Title: Rnase6 Ribonuclease K6 in Mus musculus [Q9D244]

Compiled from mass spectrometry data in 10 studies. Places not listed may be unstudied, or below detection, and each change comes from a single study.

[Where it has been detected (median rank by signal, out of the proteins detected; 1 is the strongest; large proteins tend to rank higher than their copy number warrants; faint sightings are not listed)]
* bone marrow inflammatory monocytes; rank 1500 of 6700 (1 study)
* mast cells; rank 2500 of 6600 (1 study)
* blood myeloid cells; rank 3500 of 6000 (1 study)
* MutuDC cells; rank 4300 of 6400 (1 study)
* B cells; rank 5000 of 7500 (1 study)

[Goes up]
* AEP knockout vs wild type [kidney lysosomal fractions of mice]: 41× (n=3)
* IgE and IL-4 vs untreated [cultured primary mouse mast cells]: 1.8× (n=4)
* IL-4 and IL-33 vs untreated [cultured primary mouse mast cells]: 2.2× (n=4)
* IgE, IL-4 and IL-33 vs untreated [cultured primary mouse mast cells]: 2.2× (n=4)

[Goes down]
* activated vs naive [primary B cells from mouse lymph nodes]: quantified only in Naive (n=3)
* LPS and IL-4 (24 h) vs naive [CD19+ B cells sorted from lymph nodes of adult C57BL/6 mice]: 4.4× (n=3)
* TLR9 ligand added vs none, in wild-type B cells stimulated with anti-IgM and anti-CD40 [splenic CD23+ B cells from mice, purified and stimulated in vitro]: 2.9× (n=4)
* TLR9 ligand added vs none, in Rock1 knockout B cells stimulated with anti-IgM and anti-CD40 [splenic CD23+ B cells from mice, purified and stimulated in vitro]: 1.7× (n=4)
* anti-IgM + anti-CD40 (40 h) vs naive [B cells purified from lymph nodes of adult C57BL/6 mice]: 1.5× (n=3)
* anti-IgM + anti-CD40 + IL-4 (40 h) vs naive [B cells purified from lymph nodes of adult C57BL/6 mice]: 2.2× (n=3)
* Slc6a6 (TauT) knockout vs wild type [Lin-negative leukemia stem cells sorted from spleens of leukemic mice]: 2.4× (n=5)
* CpG vs mock [MutuDC dendritic cell line from mouse]: 3.2× (n=3)
* cold (5 °C) vs thermoneutral (30 °C), 3 weeks [subcutaneous white adipose tissue of male C57BL/6J mice]: quantified only in sWAT thermoneutral (n=5)

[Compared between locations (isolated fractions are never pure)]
* pDC vs cDC1 [Mus musculus]: 7.5× higher (n=4)